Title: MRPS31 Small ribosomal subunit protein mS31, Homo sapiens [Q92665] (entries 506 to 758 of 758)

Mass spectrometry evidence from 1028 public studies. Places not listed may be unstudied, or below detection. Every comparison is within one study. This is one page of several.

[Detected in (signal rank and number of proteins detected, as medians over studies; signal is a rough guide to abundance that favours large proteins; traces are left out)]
- hepatocyte-like cells	rank 2200 of 3300 (1 study)
- H9 embryonic stem cells	rank 2600 of 4600 (1 study)
- Mono-Mac-6 cells	rank 3000 of 6000 (1 study)
- HLE-B3 cells	rank 2600 of 4600 (1 study)
- SKOV3-IP1 cells	rank 3000 of 6300 (1 study)
- Burkitt lymphoma tumor	rank 2700 of 4900 (1 study)
- THP-1 cells (Homo sapiens with Semliki Forest virus)	rank 2700 of 4900 (1 study)
- DAOY cells	rank 3000 of 5900 (2 studies, 2800 to 3200)
- BJ-5ta cells	rank 3100 of 6400 (1 study)
- brain	rank 2900 of 5500 (2 studies, 2200 to 3500)
- MM6 cells	rank 3000 of 5900 (1 study)
- cardiac fibroblasts	rank 2400 of 3900 (1 study)
- iPSC-derived dopaminergic neurons	rank 3600 of 8800 (1 study)
- KM12SM cells	rank 3200 of 6700 (1 study)
- epidermis of skin equivalent	rank 2400 of 3700 (1 study)
- pancreatic tumor	rank 3500 of 8200 (2 studies, 3500 to 3600)
- organotypic epidermis	rank 3200 of 6700 (1 study)
- MUTZ-3 cells	rank 2500 of 4200 (1 study)
- A673 cells	rank 3000 of 5900 (2 studies, 2800 to 3300)
- hepatic progenitor cells	rank 2300 of 3400 (1 study)
- placenta barrier model	rank 3300 of 7000 (1 study)
- monocytes	rank 2500 of 3900 (1 study)
- mature monocyte-derived dendritic cells	rank 2400 of 3800 (1 study)
- monocyte-derived macrophages	rank 3000 of 5700 (5 studies, 1300 to 3800)
- bronchial epithelial cells (Homo sapiens with Severe acute respiratory syndrome coronavirus 2)	rank 2900 of 5400 (1 study)
- temporal artery	rank 2600 of 4200 (1 study)
- oral squamous cell carcinoma	rank 2700 of 4600 (1 study)
- liver sinusoidal endothelial cells	rank 3300 of 6800 (1 study)
- cerebral organoids	rank 3000 of 5700 (6 studies, 2200 to 3800)
- SNU-423 cells	rank 3300 of 6600 (1 study)
- lung endothelial cells	rank 3700 of 8500 (1 study)
- iPSC-derived cardioids	rank 2700 of 4600 (1 study)
- brain endothelial cells	rank 3700 of 8500 (1 study)
- JeKo-1 cells	rank 3000 of 5500 (1 study)
- jejunal mucosa	rank 3200 of 6400 (1 study)
- hepatocytes	rank 2900 of 5100 (3 studies, 2200 to 3100)
- hESC-derived organoids	rank 3400 of 7200 (1 study)
- jejunal enteroids	rank 3300 of 6700 (1 study)
- EA.hy926 cells	rank 3600 of 7900 (2 studies, 2400 to 4800)
- induced regulatory T cells	rank 2400 of 3500 (1 study)
- monocyte-derived mature dendritic cells (Homo sapiens with Human alphaherpesvirus 2)	rank 2500 of 3900 (1 study)
- bronchial epithelial cells (Homo sapiens with Severe acute respiratory syndrome-related coronavirus)	rank 3000 of 5400 (1 study)
- peripheral blood leukocytes	rank 2600 of 4100 (1 study)
- iPSC-derived retinal pigment epithelium	rank 3500 of 7600 (1 study)
- skin fibroblasts	rank 2600 of 4100 (7 studies, 1600 to 4000)
- hepatic stellate cells	rank 3300 of 6400 (1 study)
- pelvis bone marrow	rank 3000 of 5500 (1 study)
- intermediate monocytes	rank 2600 of 4100 (1 study)
- DU145 cells	rank 3200 of 6200 (2 studies, 2900 to 3500)
- MKL-1 cells (Homo sapiens with Merkel cell polyomavirus)	rank 2600 of 3900 (1 study)
- peripheral blood mononuclear cells	rank 3300 of 6300 (3 studies, 2700 to 3700)
- esophagus	rank 3200 of 5800 (3 studies, 2100 to 3400)
- stem cell-derived cardiomyocyte aggregates	rank 2600 of 4000 (1 study)
- kidney endothelial cells	rank 3800 of 8500 (1 study)
- primary hepatocytes	rank 3100 of 5400 (2 studies, 2900 to 3300)
- liver	rank 3100 of 5400 (10 studies, middle half 2800 to 3700)
- synovial membrane	rank 3500 of 7000 (1 study)
- dental pulp stem cells	rank 2800 of 4400 (1 study)
- medulloblastoma	rank 3800 of 7700 (2 studies, 3300 to 4200)
- SiHa cells (Homo sapiens with Human papillomavirus type 16)	rank 2700 of 3900 (1 study)
- rectal cancer	rank 2700 of 4000 (1 study)
- coronary artery smooth muscle cells	rank 2700 of 3800 (1 study)
- cerebral cortex	rank 3400 of 6200 (2 studies, 3300 to 3500)
- subcutaneous adipose tissue	rank 3000 of 4800 (2 studies, 2200 to 3800)
- H4 cells	rank 3100 of 5100 (1 study)
- Hep3B2.1-7 cells	rank 3500 of 6600 (1 study)
- SCaBER cells	rank 3200 of 5400 (1 study)
- memory T cells	rank 3200 of 5500 (1 study)
- HCCLM3 cells	rank 3400 of 5800 (1 study)
- white matter	rank 3700 of 6900 (1 study)
- naive T cells	rank 3300 of 5400 (1 study)
- LM3 cells	rank 3300 of 5300 (1 study)
- liver endothelial cells	rank 4100 of 8400 (1 study)
- vertebra bone marrow	rank 3300 of 5400 (1 study)
- hippocampus	rank 3200 of 5000 (2 studies, 3100 to 3300)
- temporal cortex	rank 3300 of 5300 (1 study)
- patient-derived tumoroids	rank 3700 of 6600 (1 study)
- CA1 region of hippocampus	rank 3300 of 5300 (1 study)
- cardiac endothelial cells	rank 4200 of 8400 (1 study)
- IMR-90 cells	rank 3900 of 7500 (1 study)
- lentoid bodies	rank 4300 of 8700 (1 study)
- mammary xenograft tumor (Homo sapiens with Mus musculus)	rank 4200 of 8100 (1 study)
- iPSC-derived microglia	rank 3800 of 6700 (2 studies, 3400 to 4300)
- brain organoids (Homo sapiens with Oropouche virus)	rank 3400 of 5200 (1 study)
- medulloblastoma tumor	rank 4300 of 8300 (1 study)
- skull	rank 3400 of 5100 (1 study)
- skin	rank 3600 of 5400 (1 study)
- vertebra	rank 3700 of 5700 (1 study)
- gingival fibroblasts (Homo sapiens with Human alphaherpesvirus 1)	rank 3600 of 5200 (1 study)
- melanoma	rank 4300 of 7400 (2 studies, 3300 to 5200)
- pancreatic stroma	rank 3600 of 5300 (1 study)
- cultured adipocytes	rank 3900 of 6000 (1 study)
- anterior lens capsule	rank 3700 of 5500 (1 study)
- blood outgrowth endothelial cells	rank 4600 of 8300 (1 study)
- adrenal gland	rank 4200 of 6900 (2 studies, 3300 to 5100)
- testis	rank 3900 of 5700 (1 study)
- choroid plexus organoids	rank 4200 of 6300 (1 study)
- iPSC-derived midbrain progenitor cells	rank 4400 of 6700 (1 study)
- head and neck squamous cell carcinoma tumor	rank 5500 of 9200 (1 study)

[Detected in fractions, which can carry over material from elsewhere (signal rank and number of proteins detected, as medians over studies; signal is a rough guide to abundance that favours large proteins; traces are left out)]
- DOK cells, migrasomes	rank 60 of 2300 (1 study)
- HEK293T cells, mitoribosomes	rank 40 of 580 (1 study)
- SH-SY5Y cells, mitochondria	rank 240 of 3000 (1 study)
- HEK293 cells, polysome fractions 9-10	rank 250 of 2900 (1 study)
- HEK293 cells, polysome fractions 11-20	rank 260 of 2300 (1 study)
- HEK293T cells, mitochondria	rank 290 of 2800 (3 studies, 290 to 390)
- K562 cells, mitochondria	rank 320 of 3100 (1 study)
- K562 cells, mitochondria soluble fraction	rank 280 of 2200 (1 study)
- HAP1 cells, mitochondria	rank 330 of 2700 (1 study)
- HEK293 cells, mitochondria	rank 360 of 2900 (7 studies, 170 to 1500)
- U2OS cells, mitochondria	rank 320 of 2100 (1 study)
- pancreatic cancer cell lines, nucleus	rank 410 of 2800 (1 study)
- MOLM-13 cells, mitochondria	rank 410 of 2100 (1 study)
- MCF-12F cells, mitochondria	rank 460 of 2100 (1 study)
- fibroblasts, mitochondria	rank 490 of 2300 (1 study)
- T47D cells, mitochondria	rank 460 of 2100 (1 study)
- PC-3 cells, extracellular vesicles	rank 630 of 3600 (1 study)
- HCT116 cells, mitochondria	rank 450 of 1900 (2 studies, 210 to 700)
- HEK293T cells, FUS droplets	rank 590 of 2400 (1 study)
- glioblastoma cells, mitochondria-associated membranes	rank 1100 of 7500 (1 study)
- HEK293F cells, microsomes	rank 750 of 3500 (1 study)
- U2OS cells, mitochondria-enriched membranes	rank 820 of 3900 (1 study)
- induced pluripotent stem cells, mitochondria-enriched membranes	rank 760 of 3300 (1 study)
- MDA-MB-231 cells, mitochondria	rank 610 of 2100 (1 study)
- HEK293 cells, exported nanoparticle-condensate complexes	rank 680 of 2500 (1 study)
- HEK293 cells, nucleoplasm	rank 830 of 3700 (2 studies, 810 to 860)
- PC-3 cells, membranes	rank 1100 of 4600 (1 study)
- MDA-MB-231 cells, membranes	rank 1100 of 4300 (1 study)
- fibroblasts, organelles	rank 1400 of 6700 (1 study)
- kidney organoids, cellular fraction	rank 1200 of 4100 (1 study)
- HCT116 cells, nucleus	rank 1200 of 4700 (1 study)
- fibroblasts, organelles (Homo sapiens with Murine respirovirus)	rank 1500 of 6700 (1 study)
- SK-N-AS cells, plasma membrane	rank 1300 of 4400 (1 study)
- RPE1 cells, chromatin	rank 1300 of 4600 (1 study)
- K562 cells, NP-40-soluble fraction	rank 1500 of 5400 (1 study)
- LAPC-4 cells, extracellular vesicles	rank 1600 of 5600 (1 study)
- fibroblasts, nucleus	rank 1800 of 6600 (1 study)
- fibroblasts, nucleus (Homo sapiens with Murine respirovirus)	rank 1900 of 6600 (1 study)

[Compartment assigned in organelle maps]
- mitochondrion	U2OS cells, Flp-In 293 cells, MRC-5 cells, fibroblasts, HFFF2 cells, liver, HEK293 cells, SGBS adipocytes, THP-1 cells, iNeurons, iPSC-CMs, A549 cells

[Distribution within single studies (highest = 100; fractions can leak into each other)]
- HL-60 cells 100, PLB-985 cells 63, ME-1 cells 63, KG-1 cells 56, down to MM6 cells 25
- KYSE-270 cells 100, SU.86.86 cells 77, TT cells 43, COR-L24 cells 21
- HepG2 cells 100, SNU-182 cells 81, HuH-6 cells 78, PLC/PRF/5 cells 71, down to Hep3B cells 24
- K562 cells 100, BLM cells 89, Jurkat cells 87, MCF7 cells 83, down to LPS141 cells 44
- PANC-1 cells 100, SW1990 cells 99, HPAC cells 82, Panc 10.05 cells 69, down to MIA PaCa-2 cells 36
- HepG2 cells 100, SNU-182 cells 81, Huh-6 cells 78, PH5CH-LTm cells 74, down to Hep3B cells 24
- fractions of HEK293T cells: whole 100, SEC61b-positive ER membrane vesicles 58, microsomes 42

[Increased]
- vemurafenib (24 h) vs untreated — human A375 melanoma cells — 1.6× (n=3)
- EBV infection (2 days) vs uninfected — primary B cells isolated from human peripheral blood and cultured — 1.3× (n=3)
- EBV infection (4 days) vs uninfected — primary B cells isolated from human peripheral blood and cultured — 1.6× (n=3)
- EBV infection (7 days) vs uninfected — primary B cells isolated from human peripheral blood and cultured — 1.8× (n=3)
- EBV infection (14 days) vs uninfected — primary B cells isolated from human peripheral blood and cultured — 1.7× (n=3)
- EBV infection (28 days) vs uninfected — primary B cells isolated from human peripheral blood and cultured — 1.7× (n=3)
- adipogenic differentiation (14 days) vs undifferentiated — human bone marrow-derived mesenchymal stromal cells expanded in culture — 2.6× (n=5)
- triple-negative breast tumor vs matched adjacent non-tumor tissue — surgically resected breast tissue from patients with triple-negative breast cancer — 1.6× (n=9)
- colorectal cancer tumor vs adjacent normal tissue — colon tissue from colorectal cancer patients — 1.5× (n=45)
- 60 days of differentiation vs undifferentiated stem cells — human neocortex-derived neuroepithelial stem cell cultures — 1.5× (n=3)
- 90 days of differentiation vs undifferentiated stem cells — human neocortex-derived neuroepithelial stem cell cultures — 1.6× (n=3)
- 120 days of differentiation vs undifferentiated stem cells — human neocortex-derived neuroepithelial stem cell cultures — 1.7× (n=2)
- rosiglitazone vs solvent control — adipocytes differentiated in culture from stromal vascular fraction cells of human subcutaneous adipose tissue — 2.1× (n=7)
- AAV5 triple transfection (72 h) vs mock transfection — human FreeStyle 293-F (HEK293) suspension cells — 1.6× (n=3)
- narciclasine (24 h) vs DMSO — human HMC3 microglial cells — 1.6× (n=3)
- MERS-CoV infection (24 h) vs mock — human Huh7 hepatoma cells — 1.5× (n=3)
- iPSC 201B7 vs parental dermal fibroblasts — human induced pluripotent stem cells 201B7 vs human dermal fibroblasts HDF1388 in culture — 2.5× (n=3)
- day 7 of differentiation vs day 0 iPSCs — human Ff-I01 iPSCs differentiated into hepatocyte-like cells in 2D culture — 1.6× (n=3)
- day 11 of differentiation vs day 0 iPSCs — human Ff-I01 iPSCs differentiated into hepatocyte-like cells in 2D culture — 1.4× (n=3)
- day 13 of differentiation vs day 0 iPSCs — human Ff-I01 iPSCs differentiated into hepatocyte-like cells in 2D culture — 1.6× (n=3)
- day 17 of differentiation vs day 0 iPSCs — human Ff-I01 iPSCs differentiated into hepatocyte-like cells in 2D culture — 2.3× (n=2)
- day 21 of differentiation vs day 0 iPSCs — human Ff-I01 iPSCs differentiated into hepatocyte-like cells in 2D culture — 1.7× (n=3)
- differentiation day 2 (48 h) vs proliferating myoblasts (day -1) — immortalized human KM155C25 skeletal muscle satellite cells — 1.3× (n=3)
- differentiation day 3 (72 h) vs proliferating myoblasts (day -1) — immortalized human KM155C25 skeletal muscle satellite cells — 1.4× (n=3)
- differentiation day 4 (96 h) vs proliferating myoblasts (day -1) — immortalized human KM155C25 skeletal muscle satellite cells — 1.5× (n=3)
- hepatocellular carcinoma tumor vs adjacent non-tumor tissue — liver tissue from patients with hepatocellular carcinoma — 2.9× (n=124)
- hepatocellular carcinoma tumor vs adjacent non-tumorous liver — immune cell-depleted cell pellets (tumor, hepatocyte and stromal cells) from liver tissue of patients with hepatocellular carcinoma — 2.1× (n=29)
- E14 (1 µM, 18 h) vs DMSO — human MM.1S multiple myeloma cells — 1.9× (n=4)
- 500 nM brequinar (7 days) vs DMSO — human PaTu-8902 pancreatic cancer cells — 1.4× (n=3)
- 48 h after enzymatic dissociation vs undissociated monolayer — human induced pluripotent stem cell-derived retinal pigment epithelium monolayers — 1.3× (n=3)
- retinoic acid in 10% FBS for 6 days vs undifferentiated — human SH-SY5Y neuroblastoma cells — 1.8× (n=3)
- oxaliplatin vs untreated, both with OGT knockdown — human SW620 colorectal cancer cells — 2.2× (n=3)
- MVA infection (12 h) vs mock-infected (12 h) — PMA-differentiated human THP-1 macrophages — 1.4× (n=2)
- MVA infection with cytosine arabinoside (12 h) vs mock-infected (12 h) — PMA-differentiated human THP-1 macrophages — 1.4× (n=2)
- temozolomide for 6 days vs untreated — human U251 glioblastoma cells under continuous temozolomide treatment — 1.5× (n=5)
- RAD23B siRNA vs non-targeting control siRNA, in etoposide-induced senescent cells — human WI-38 fibroblasts made senescent by etoposide treatment — 1.5× (n=4)

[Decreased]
- PeS-9 (4 µM, 48 h) vs DMSO vehicle — human 22Rv1 prostate cancer cells — 1.6× (n=3)
- actinomycin D + nutlin-3a vs untreated — human A549 lung carcinoma cells (lysate) — 1.8× (n=3)
- LPS (24 h) vs untreated — differentiated polarized monolayers of human ARPE-19 cells — 1.8× (n=3)
- novel reassortant OROV infection vs mock — brain organoids derived from human induced pluripotent stem cells — 1.5× (n=3)
- BT-549 triple-negative breast cancer cells vs non-tumorigenic MCF-10A cells — human BT-549 breast cancer cells vs human MCF-10A breast epithelial cells — 2.1× (n=9)
- IMT1 (24 h) vs untreated — cultured human cancer cells — 1.7× (n=5)
- IMT1 (48 h) vs untreated — cultured human cancer cells — 2.4× (n=5)
- IMT1 (96 h) vs untreated — cultured human cancer cells — 4.1× (n=5)
- day 25 vs day 0 of differentiation — human cerebral organoids derived from stem cells — 1.4× (n=4)
- day 43 vs day 0 of differentiation — human cerebral organoids derived from stem cells — 1.6× (n=4)
- day 70 vs day 0 of differentiation — human cerebral organoids derived from stem cells — 1.9× (n=4)
- day 120 vs day 0 of differentiation — human cerebral organoids derived from stem cells — 2× (n=4)
- cortical organoids (IDMA medium) vs undifferentiated iPSCs — 10-week cortical organoids differentiated from human induced pluripotent stem cells vs human induced pluripotent stem cells (UCLiOO017-A-1 line) — 1.6× (n=3)
- 20 µM berberine vs DMSO control — human DLD-1 colon cancer cells — 2× (n=3, technical repeats)
- 40 µM berberine vs DMSO control — human DLD-1 colon cancer cells — 3.1× (n=3, technical repeats)
- embryoid body differentiation vs undifferentiated stem cells — embryoid bodies differentiated from human H9 embryonic stem cells vs human H9 embryonic stem cells — 1.3× (n=3)
- cerebral amyloid angiopathy vs non-demented controls (Braak 0-3) — frontal cortex tissue homogenates from human donors — 1.9× (n=5)
- CSC-enriched spheroids in serum-free 3D culture vs adherent parental cells in serum-containing medium — human HCT116 colorectal cancer cells — 2.3× (n=3)
- MRPS31 knockout vs wild type — human HEK293 cells — quantified only in wild-type (n=4)
- GTPBP8 knockout vs wild type — mitochondria isolated from human HEK293 cells — 1.6× (n=3)
- MFN2 knockout vs wild type — human HEK293 cells — 1.6× (n=5)
- COX6B1 knockout vs wild type — human HEK293 cells — 2× (n=3)
- ATP5F1B knockout vs wild type — human HEK293 cells — 1.7× (n=3)
- doxycycline-induced SPG7 E409Q vs uninduced (DMSO) — human HEK cells with inducible His-tagged SPG7 — 1.5× (n=5)
- chronic heat stress 39 °C for 4 days vs 37 °C, wild type — human HEK293T cells — 1.5× (n=3)
- chronic heat stress 39 °C for 4 days vs 37 °C, Hsp90α knockout — human HEK293T cells — 1.8× (n=3)
- chronic heat stress 39 °C for 4 days vs 37 °C, Hsp90β knockout — human HEK293T cells — 1.5× (n=3)
- day 12 of hepatogenic differentiation vs day 0 undifferentiated — human induced pluripotent stem cells undergoing hepatogenic differentiation — 1.6× (n=4)
- HNF4A DNA-binding domain deletion vs wild type, at day 16 — immature hepatocytes (day 16 of differentiation) derived from human embryonic stem cells — 1.7× (n=4)
- ionizing radiation-induced senescence vs proliferating cells — human hTERT RPE-1 retinal pigment epithelial cells — 1.7× (n=4)
- day 7 vs day 0 of differentiation — human imBMEP-A immortalized bone marrow erythroid progenitor cells — 5.2× (n=8)
- hydrogen peroxide (2 h, lysed 24 h later) vs untreated — proliferative early-passage human IMR90 lung fibroblasts — 2.2× (n=3)
- day 10 vs day 0 of neuronal differentiation — H9 human embryonic stem cells differentiating into induced neurons by NGN2 induction — 1.4× (n=2)
- day 12 vs day 0 of neuronal differentiation — H9 human embryonic stem cells differentiating into induced neurons by NGN2 induction — 1.5× (n=2)
- HSV-1 (MOI 0.1, 5 days) vs mock infection — human iPSC-derived (KOLF2.1J) neurons differentiated for 21 days — 1.7× (n=3)
- HSV-1 (MOI 1, 5 days) vs mock infection — human iPSC-derived (KOLF2.1J) neurons differentiated for 21 days — 1.7× (n=3)
- heat shock (0 h recovery) vs mock shock — NP-40-soluble proteins of human K562 cells — 1.4× (n=3)
- heat shock (1 h recovery) vs mock shock — NP-40-soluble proteins of human K562 cells — 1.4× (n=3)
- heat shock (3 h recovery) vs mock shock — NP-40-soluble proteins of human K562 cells — 1.4× (n=3)
- MYLIP knockdown vs non-targeting control — lysosomes isolated by Lyso-IP from human K562 CRISPRi cells (total lysosomal extract) — 1.4× (n=3)
- day 34 vs day 22 of differentiation — kidney organoids differentiated from human induced pluripotent stem cells — 2× (n=3)
- GC7 vs untreated — human LNCaP prostate cancer cells — 3.6× (n=3)
- day 15 of differentiation vs day 0, wild type — human LUHMES cells differentiated towards neurons in culture — 2.1× (n=3)
- NEDD4 siRNA knockdown vs control siRNA — human MDA-MB-231 breast cancer cells — 1.3× (n=3)
- TR-57 (150 nM, 48 h) vs DMSO vehicle — human MDA-MB-231 triple-negative breast cancer cells — 2.6× (n=11)
- MDA-MB-231 triple-negative breast cancer cells vs non-tumorigenic MCF-10A cells — human MDA-MB-231 breast cancer cells vs human MCF-10A breast epithelial cells — 2.4× (n=9)
- 100 nM crenolanib vs DMSO control — human MOLM-14 acute myeloid leukemia cells — 1.3× (n=3)
- BCL2 inhibitor (72 h) vs DMSO — human high-grade serous ovarian cancer cells — 2.4× (n=3)
- day 8 vs day 0 of neuronal induction, 2D culture — human ReNcell neural stem cells differentiated into neurons — 1.4× (n=2)
- day 18 vs day 0 of neuronal induction, 2D culture — human ReNcell neural stem cells differentiated into neurons — 1.5× (n=2)
- day 8 vs day 0 of neuronal induction, 3D culture — human ReNcell neural stem cells differentiated into neurons — 1.5× (n=2)
- day 18 vs day 0 of neuronal induction, 3D culture — human ReNcell neural stem cells differentiated into neurons — 1.6× (n=2)
- palbociclib alone (enlarged) vs palbociclib plus Torin1 for 6 days — human RPE1 cells arrested in G1 with palbociclib — 1.5× (n=3)
- 10 µM TBBPA vs DMSO (8 days) — in vitro differentiated human SGBS adipocytes — 1.9× (n=4)
- aging vs control — human WI-38 fibroblast cells — 1.4×

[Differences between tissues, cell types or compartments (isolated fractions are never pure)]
- primary adipocytes vs stromal vascular fraction — Homo sapiens — 3.2× higher (n=7)
- membrane/organelle fraction vs cytosol, resting cells — Homo sapiens CD4+ T cells — 5.7× higher (n=3)
- nucleus vs cytoplasm in mock-infected cells — Homo sapiens cultured cells — 1.7× lower (n=4)
- cultured fibroblasts vs cultured keratinocytes — Homo sapiens — 2.7× lower (n=5)
- foreskin fibroblasts vs H9 embryonic stem cells — Homo sapiens — 1.6× lower (n=3)
- foreskin fibroblasts vs HS980 embryonic stem cells — Homo sapiens — 1.3× lower (n=3)
- nuclear vs cytoplasmic fraction, mock-infected — Homo sapiens foreskin fibroblasts — 2.1× lower (n=3)
- nuclear fraction vs cytoplasmic fraction — Homo sapiens HEK293F cells — 3.2× higher (n=4)
- microsomes vs cell lysate — human HEK293T cells expressing cleavable epitope-tagged REEP5 — 1.6× lower (n=3)
- microsomes vs cell lysate — human HEK293T cells expressing cleavable epitope-tagged SEC61b — 2.4× lower (n=3)
- HepG2 cells vs PH5CH hepatocytes — Homo sapiens — 1.7× higher (n=3)
- nucleus vs whole cell input — human neural stem cells — 1.6× lower (n=4)
- nucleus vs cytosol — human neural stem cells — 1.6× lower (n=4)
- hSYN1::dTomato+ neurons vs SOX2::EGFP+ progenitors at day 90 — Homo sapiens — 1.3× higher (n=3)
- PC3 vs 22RV1 cells, both vehicle controls in full medium — Homo sapiens — 1.9× lower (n=2)

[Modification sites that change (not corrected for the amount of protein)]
- S179 phosphorylation (Q92665): SCF (8 min) vs untreated — human skin-derived mast cells cultured from skin — quantified only in SCF 8 min (n=3)
- S179 phosphorylation (Q92665): SCF (8 min) vs untreated — human skin-derived mast cells cultured from foreskin tissue — quantified only in SCF 8 min (n=3)